== GSTO1 (Glutathione S-transferase omega), Felis catus ==

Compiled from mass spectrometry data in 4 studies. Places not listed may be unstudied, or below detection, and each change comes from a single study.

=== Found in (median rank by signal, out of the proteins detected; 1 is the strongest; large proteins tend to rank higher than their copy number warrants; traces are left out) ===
renal cortex; rank 500 of 2600 (1 study)
connective tissue; rank 430 of 1800 (1 study)
renal medulla; rank 690 of 2400 (1 study)
skeletal muscle; rank 640 of 2100 (1 study)
brain; rank 630 of 1300 (1 study)
oocytes; rank 1600 of 3200 (1 study)